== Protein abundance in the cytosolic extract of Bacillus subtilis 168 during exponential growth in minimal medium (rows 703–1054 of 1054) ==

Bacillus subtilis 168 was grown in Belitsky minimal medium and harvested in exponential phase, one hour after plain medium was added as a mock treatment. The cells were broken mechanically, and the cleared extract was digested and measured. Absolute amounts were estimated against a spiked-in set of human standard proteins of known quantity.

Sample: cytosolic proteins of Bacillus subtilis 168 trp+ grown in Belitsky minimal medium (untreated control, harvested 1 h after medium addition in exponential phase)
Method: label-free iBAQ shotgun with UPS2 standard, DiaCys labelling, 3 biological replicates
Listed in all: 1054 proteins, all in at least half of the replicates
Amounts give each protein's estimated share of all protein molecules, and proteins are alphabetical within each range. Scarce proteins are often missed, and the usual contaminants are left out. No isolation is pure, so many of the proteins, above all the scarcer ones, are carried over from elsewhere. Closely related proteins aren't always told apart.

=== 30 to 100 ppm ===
adeC (Adenine deaminase)
appF (Oligopeptide transport ATP-binding protein AppF)
aroE (Shikimate dehydrogenase (NADP(+)))
bacD (Alanine--anticapsin ligase)
bioD (ATP-dependent dethiobiotin synthetase BioD)
clpE (ATP-dependent Clp protease ATP-binding subunit ClpE)
clpQ (ATP-dependent protease subunit ClpQ)
coaE (Dephospho-CoA kinase)
comA (Transcriptional regulatory protein ComA)
cymR (HTH-type transcriptional regulator CymR)
cysE (Serine acetyltransferase)
defB (Peptide deformylase 2)
degV (Protein DegV)
dhaS (Putative aldehyde dehydrogenase DhaS)
dltA (D-alanine--D-alanyl carrier protein ligase)
est (Carboxylesterase)
fadB (Probable enoyl-CoA hydratase)
fliG (Flagellar motor switch protein FliG)
fliL (Flagellar protein FliL)
folK (2-amino-4-hydroxy-6-hydroxymethyldihydropteridine pyrophosphokinase)
glpK (Glycerol kinase)
gltC (Transcriptional dual regulator GltC)
glvA (Maltose-6'-phosphate glucosidase)
gmuR (HTH-type transcriptional regulator GmuR)
hepS (Heptaprenyl diphosphate synthase component 1)
hfq (RNA-binding protein Hfq)
htrB (Serine protease Do-like HtrB)
iscS1 (Putative cysteine desulfurase IscS 1)
ispA (Farnesyl diphosphate synthase)
ispH (4-hydroxy-3-methylbut-2-enyl diphosphate reductase)
malR (Transcriptional regulatory protein MalR)
mapB (Methionine aminopeptidase 2)
mccB (Cystathionine gamma-lyase)
mcpA (Methyl-accepting chemotaxis protein McpA)
mcpC (Methyl-accepting chemotaxis protein McpC)
mfd (Transcription-repair-coupling factor)
mgsA (Methylglyoxal synthase)
mhqA (Putative ring-cleaving dioxygenase MhqA)
minC (Septum site-determining protein MinC)
mleA (NAD-dependent malic enzyme 1)
mneP (Manganese efflux system protein MneP)
mreC (Cell shape-determining protein MreC)
mtaB (Threonylcarbamoyladenosine tRNA methylthiotransferase MtaB)
mtlF (Mannitol-specific phosphotransferase enzyme IIA component)
murAB (UDP-N-acetylglucosamine 1-carboxyvinyltransferase 2)
murF (UDP-N-acetylmuramoyl-tripeptide--D-alanyl-D-alanine ligase)
nadR (Transcription repressor NadR)
nfo (Probable endonuclease 4)
noc (Nucleoid occlusion protein)
ohrB (Organic hydroperoxide resistance protein OhrB)
opuCB (Glycine betaine/carnitine/choline transport system permease protein OpuCB)
opuCC (Glycine betaine/carnitine/choline-binding protein OpuCC)
pabA (Aminodeoxychorismate/anthranilate synthase component 2)
panB (3-methyl-2-oxobutanoate hydroxymethyltransferase)
patB (Cystathionine beta-lyase PatB)
pcrA (ATP-dependent DNA helicase PcrA)
pfyP (Blue-light photoreceptor)
prmA (Ribosomal protein L11 methyltransferase)
purU (Formyltetrahydrofolate deformylase)
queC (7-cyano-7-deazaguanine synthase)
rapF (Regulatory protein RapF)
rapK (Regulatory protein RapK)
rocD (Ornithine aminotransferase)
rsbRC (RsbT co-antagonist protein RsbRC)
rsbT (Serine/threonine-protein kinase RsbT)
scmK (N-acetyl-S-(2-succino)cysteine monooxygenase)
sdaAA (Probable L-serine dehydratase, alpha chain)
secY (Protein translocase subunit SecY)
sinR (HTH-type transcriptional regulator SinR)
spo0A (Stage 0 sporulation protein A)
sppA (Putative signal peptide peptidase SppA)
sufA (Uncharacterized protein SufA)
suhB (Inositol-1-monophosphatase)
tagV (Polyisoprenyl-teichoic acid--peptidoglycan teichoic acid transferase TagV)
tcdA (tRNA threonylcarbamoyladenosine dehydratase)
thiO (Glycine oxidase)
thiS (Sulfur carrier protein ThiS)
thrZ (Threonine--tRNA ligase 2)
topB (DNA topoisomerase 3)
trhO (tRNA uridine(34) hydroxylase)
trmB (tRNA (guanine-N(7)-)-methyltransferase)
trmFO (Methylenetetrahydrofolate--tRNA-(uracil-5-)-methyltransferase TrmFO)
trpC (Indole-3-glycerol phosphate synthase)
trpE (Anthranilate synthase component 1)
xseA (Exodeoxyribonuclease 7 large subunit)
yaaT (Stage 0 sporulation protein YaaT)
ybxB (Uncharacterized protein YbxB)
ydbP (Thioredoxin-like protein YdbP)
ydhK (Uncharacterized protein YdhK)
ydiS (Type II restriction enzyme BsuMI component YdiS)
yetH (Uncharacterized protein YetH)
yezG (Immunity protein YezG)
yfkM (General stress protein 18)
yfmJ (Putative NADP-dependent oxidoreductase YfmJ)
yfmL (Probable ATP-dependent RNA helicase YfmL)
yhaM (3'-5' exoribonuclease YhaM)
yhaP (Uncharacterized protein YhaP)
yhcX (Probable hydrolase YhcX)
yhdN (Aldo-keto reductase YhdN)
yhfK (Uncharacterized sugar epimerase YhfK)
yhfQ (Putative ABC transporter substrate-binding lipoprotein YhfQ)
yhfT (Uncharacterized acyl--CoA ligase YhfT)
yhxD (Uncharacterized oxidoreductase YhxD)
yitI (Uncharacterized N-acetyltransferase YitI)
yitK (Nucleotide-binding protein BSU11020)
yjbM (GTP pyrophosphokinase YjbM)
yloU (Uncharacterized protein YloU)
ylyB (Uncharacterized RNA pseudouridine synthase YlyB)
yneP (Putative acyl-CoA thioesterase YneP)
yoaB (Putative transporter YoaB)
yocK (General stress protein 16O)
yodJ (Putative carboxypeptidase YodJ)
yokE (SPbeta prophage-derived uncharacterized protein YokE)
yokF (SPbeta prophage-derived endonuclease YokF)
yopZ (SPbeta prophage-derived uncharacterized protein YopZ)
yozO (Uncharacterized protein YozO)
ypjQ (Uncharacterized protein YpjQ)
ypsC (Putative RNA methyltransferase YpsC)
yqeG (Probable phosphatase YqeG)
yqjY (Uncharacterized protein YqjY)
yqkF (Uncharacterized oxidoreductase YqkF)
yqzD (Uncharacterized protein YqzD)
yrrS (Uncharacterized membrane protein YrrS)
ysoA (TPR repeat-containing protein YsoA)
ytcI (Uncharacterized acyl--CoA ligase YtcI)
ytkL (UPF0173 metal-dependent hydrolase YtkL)
ytrE (ABC transporter ATP-binding protein YtrE)
yueB (ESX secretion system protein YueB)
yueD (Benzil reductase ((S)-benzoin forming))
yugH (Putative aminotransferase YugH)
yukC (ESX secretion system protein YukC)
yutD (Putative antitoxin YutD)
yutF (5'-nucleotidase YutF)
yvbK (Uncharacterized N-acetyltransferase YvbK)
yvrD (Uncharacterized oxidoreductase YvrD)
yvrE (Putative sugar lactone lactonase YvrE)
yvrH (Transcriptional regulatory protein YvrH)
ywqK (Immunity protein YwqK)
yydB (Uncharacterized metallophosphoesterase-like protein YydB)
yydD (Uncharacterized protein YydD)

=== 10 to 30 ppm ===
acoC (Dihydrolipoyllysine-residue acetyltransferase component of acetoin cleaving system)
amhX (Amidohydrolase AmhX)
ansB (Aspartate ammonia-lyase)
bacB (H2HPP isomerase)
bfmBAA (2-oxoisovalerate dehydrogenase subunit alpha)
bfmBAB (2-oxoisovalerate dehydrogenase subunit beta)
bshC (Putative cysteine ligase BshC)
cadA (Cadmium, zinc and cobalt-transporting ATPase)
cggR (Central glycolytic genes regulator)
cpfC (Coproporphyrin III ferrochelatase)
dck (Deoxyadenosine/deoxycytidine kinase)
dnaI (Replicative helicase loader DnaI)
dnaX (DNA polymerase III subunit tau)
dppA (D-aminopeptidase)
ecsA (ABC-type transporter ATP-binding protein EcsA)
etfA (Electron transfer flavoprotein subunit alpha)
exuR (Probable HTH-type transcriptional repressor ExuR)
ezrA (Septation ring formation regulator EzrA)
fabHB (Beta-ketoacyl-[acyl-carrier-protein] synthase III 2)
fadH (Probable 2,4-dienoyl-CoA reductase [(2E)-enoyl-CoA-producing])
fliS (Flagellar secretion chaperone FliS)
floT (Flotillin-like protein FloT)
gabD (Succinate-semialdehyde dehydrogenase [NADP(+)])
gamA (Glucosamine-6-phosphate deaminase 2)
gcvPA (Probable glycine dehydrogenase (decarboxylating) subunit 1)
glpD (Aerobic glycerol-3-phosphate dehydrogenase)
gltT (Proton/sodium-glutamate symport protein)
guaC (GMP reductase)
hemC (Porphobilinogen deaminase)
hflX (GTPase HflX)
katE (Catalase-2)
ltaS1 (Lipoteichoic acid synthase 1)
maf (dTTP/UTP pyrophosphatase)
map (Methionine aminopeptidase 1)
metAA (Homoserine O-acetyltransferase)
moaE (Molybdopterin synthase catalytic subunit)
mobA (Probable molybdenum cofactor guanylyltransferase)
moeA (Molybdopterin molybdenumtransferase)
motA (Motility protein A)
mrnC (Mini-ribonuclease 3)
mtnU (2-oxoglutaramate amidase)
murQ (N-acetylmuramic acid 6-phosphate etherase)
nadB (L-aspartate oxidase)
nagP (PTS system N-acetylglucosamine-specific EIICB component)
niaP (Putative niacin/nicotinamide transporter NiaP)
nifS (Putative cysteine desulfurase NifS)
opuBA (Choline transport ATP-binding protein OpuBA)
pabB (Aminodeoxychorismate synthase component 1)
panD (Aspartate 1-decarboxylase)
parE (DNA topoisomerase 4 subunit B)
pbuX (Xanthine permease)
phoP (Alkaline phosphatase synthesis transcriptional regulatory protein PhoP)
pksR (Polyketide synthase PksR)
pnbA (Para-nitrobenzyl esterase)
polA (DNA polymerase I)
polX (DNA polymerase/3'-5' exonuclease PolX)
ppnKA (NAD kinase 1)
proB (Glutamate 5-kinase 1)
proH (Pyrroline-5-carboxylate reductase 1)
proI (Pyrroline-5-carboxylate reductase 2)
rapB (Response regulator aspartate phosphatase B)
rapC (Regulatory protein RapC)
rapJ (Response regulator aspartate phosphatase J)
rasP (Regulator of sigma-W protease RasP)
rex (Redox-sensing transcriptional repressor Rex)
rho (Transcription termination factor Rho)
rlmN (Probable dual-specificity RNA methyltransferase RlmN)
rnhC (Ribonuclease HIII)
rnz (Ribonuclease Z)
rqcH (Rqc2 homolog RqcH)
rsbRD (RsbT co-antagonist protein RsbRD)
rsmB (Probable ribosomal RNA small subunit methyltransferase B)
rsmH (Ribosomal RNA small subunit methyltransferase H)
scmP (N-acetylcysteine deacetylase)
sdpA (Sporulation-delaying protein SdpA)
sepF (Cell division protein SepF)
sigH (RNA polymerase sigma-H factor)
tagF (Teichoic acid poly(glycerol phosphate) polymerase)
thiE (Thiamine-phosphate synthase)
thiF (Sulfur carrier protein ThiS adenylyltransferase)
thyA2 (Thymidylate synthase 2)
tmk (Thymidylate kinase)
trhP1 (tRNA hydroxylation protein P1)
tsaB (tRNA threonylcarbamoyladenosine biosynthesis protein TsaB)
uvrA (UvrABC system protein A)
wapA (tRNA nuclease WapA)
yabD (Uncharacterized metal-dependent hydrolase YabD)
yacD (Putative peptidyl-prolyl cis-trans isomerase YacD)
yacO (Putative TrmH family tRNA/rRNA methyltransferase YacO)
ycbG (Uncharacterized HTH-type transcriptional regulator YcbG)
yccF (Uncharacterized protein YccF)
ycgT (Ferredoxin--NADP reductase 1)
ydaD (General stress protein 39)
ydbJ (Uncharacterized ABC transporter ATP-binding protein YdbJ)
ydbM (Putative acyl-CoA dehydrogenase YdbM)
ydiR (Type II restriction enzyme BsuMI component YdiR)
yesJ (Uncharacterized N-acetyltransferase YesJ)
yfiR (Uncharacterized HTH-type transcriptional regulator YfiR)
yfiT (Putative metal-dependent hydrolase YfiT)
yfjR (Uncharacterized oxidoreductase YfjR)
yfmM (Uncharacterized ABC transporter ATP-binding protein YfmM)
yfmR (Uncharacterized ABC transporter ATP-binding protein YfmR)
yhcB (Uncharacterized protein YhcB)
yhcH (Uncharacterized ABC transporter ATP-binding protein YhcH)
yhfI (Probable metallo-hydrolase YhfI)
yhfS (Putative acetyl-CoA C-acetyltransferase YhfS)
yhgE (Uncharacterized protein YhgE)
yitL (Uncharacterized protein YitL)
yitU (5-amino-6-(5-phospho-D-ribitylamino)uracil phosphatase YitU)
yjcH (Uncharacterized protein YjcH)
yjcM (Uncharacterized protein YjcM)
yjdI (Putative Cys-tRNA(Pro)/Cys-tRNA(Cys) deacylase YjdI)
yknX (Putative efflux system component YknX)
ykoC (Putative HMP/thiamine permease protein YkoC)
ykoD (Putative HMP/thiamine import ATP-binding protein YkoD)
ykpB (Uncharacterized oxidoreductase YkpB)
ykrK (Uncharacterized protein YkrK)
ykuI (Uncharacterized EAL-domain containing protein YkuI)
ykuM (Uncharacterized HTH-type transcriptional regulator YkuM)
ykuU (Putative peroxiredoxin YkuU)
ylaL (Uncharacterized protein YlaL)
yloC (Endoribonuclease YloC)
ymdB (2',3'-cyclic-nucleotide 2'-phosphodiesterase)
yoaC (Putative sugar kinase YoaC)
yphF (Uncharacterized protein YphF)
ypiA (TPR repeat-containing protein YpiA)
yqbC (Uncharacterized protein YqbC)
yqeM (Putative methyltransferase YqeM)
yqfO (GTP cyclohydrolase 1 type 2 homolog)
yqiG (Probable NADH-dependent flavin oxidoreductase YqiG)
yqjZ (Uncharacterized protein YqjZ)
yrzA (Uncharacterized protein YrzA)
ytbQ (Uncharacterized protein YtbQ)
ytfP (Uncharacterized protein YtfP)
ytpQ (UPF0354 protein YtpQ)
ytrF (ABC transporter permease YtrF)
yugK (Probable NADH-dependent butanol dehydrogenase 2)
yvaG (Uncharacterized oxidoreductase YvaG)
yvcA (Putative lipoprotein YvcA)
yvcB (Putative uncharacterized protein YvcB)
yvgL (Putative ABC transporter substrate-binding lipoprotein YvgL)
yvnB (Uncharacterized protein YvnB)
ywbD (Putative ribosomal RNA large subunit methyltransferase YwbD)
ywdF (Uncharacterized glycosyltransferase YwdF)
ywfO (Uncharacterized protein YwfO)
ywlF (Putative sugar phosphate isomerase YwlF)
ywlG (UPF0340 protein YwlG)
ywnB (Uncharacterized protein YwnB)
ywnH (Putative phosphinothricin acetyltransferase YwnH)
ywpF (Uncharacterized protein YwpF)
ywqD (Tyrosine-protein kinase YwqD)
yydC (Uncharacterized protein YydC)

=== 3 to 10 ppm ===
acsA (Acetyl-coenzyme A synthetase)
addA (ATP-dependent helicase/nuclease subunit A)
alr1 (Alanine racemase 1)
bshA (N-acetyl-alpha-D-glucosaminyl L-malate synthase)
cdaR (CdaA regulatory protein CdaR)
coaBC (Coenzyme A biosynthesis bifunctional protein CoaBC)
cotE (Spore coat protein E)
cwlO (Peptidoglycan DL-endopeptidase CwlO)
dagK (Diacylglycerol kinase)
dbpA (ATP-dependent RNA helicase DbpA)
dinG (3'-5' exonuclease DinG)
dxs (1-deoxy-D-xylulose-5-phosphate synthase)
fbp (Fructose-1,6-bisphosphatase class 3)
flgK (Flagellar hook-associated protein 1)
fliF (Flagellar M-ring protein)
fruA (PTS system fructose-specific EIIABC component)
galM (Aldose 1-epimerase)
ggaB (Minor teichoic acid biosynthesis protein GgaB)
gntK (Gluconokinase)
hemZ (Oxygen-independent coproporphyrinogen-III oxidase-like protein HemZ)
hxlA (3-hexulose-6-phosphate synthase)
katX (Catalase X)
mnaA (UDP-N-acetylglucosamine 2-epimerase)
murG (UDP-N-acetylglucosamine--N-acetylmuramyl-(pentapeptide) pyrophosphoryl-undecaprenol N-acetylglucosamine transferase)
mutSB (Putative endonuclease MutS2)
nucA (DNA-entry nuclease)
pbpD (Penicillin-binding protein 4)
pbpH (Penicillin-binding protein H)
polC (DNA polymerase III PolC-type)
ribC (Bifunctional riboflavin kinase/FMN adenylyltransferase)
ribD (Riboflavin biosynthesis protein RibD)
rlmCD (23S rRNA (uracil-C(5))-methyltransferase RlmCD)
sbcC (Nuclease SbcCD subunit C)
sbcD (Nuclease SbcCD subunit D)
smc (Chromosome partition protein Smc)
speA (Arginine decarboxylase)
tagH (Teichoic acids export ATP-binding protein TagH)
yabN (Uncharacterized protein YabN)
ybgG (Homocysteine S-methyltransferase YbgG)
ydiF (Putative ATP-binding protein YdiF)
ydiO (Type II methyltransferase M1.BsuMI)
yeeB (Putative ATP-dependent helicase YeeB)
yfjO (Uncharacterized RNA methyltransferase YfjO)
yhaQ (Uncharacterized ABC transporter ATP-binding protein YhaQ)
yhfP (Putative quinone oxidoreductase YhfP)
ymaB (Protein YmaB)
ynbB (Uncharacterized protein YnbB)
ypvA (Probable ATP-dependent helicase YpvA)
yusV (Probable siderophore transport system ATP-binding protein YusV)
ywqJ (Toxin YwqJ)

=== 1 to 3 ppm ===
dynA (Dynamin-like protein A) | known location: cell membrane
namA (NADPH dehydrogenase)
pbpB (Penicillin-binding protein 2B) | known location: cell membrane
pksJ (Polyketide synthase PksJ) | known location: cytoplasm
ppsD (Plipastatin synthase subunit D)
prkA (ATP-dependent protease PrkA) | known location: forespore and spore coat
spoIVA (Stage IV sporulation protein A) | known location: cytoplasm
yknZ (Uncharacterized ABC transporter permease YknZ) | known location: cell membrane and membrane raft
yukB (ESX secretion system protein YukB) | known location: cell membrane

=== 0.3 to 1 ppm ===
pksN (Polyketide synthase PksN) | known location: cytoplasm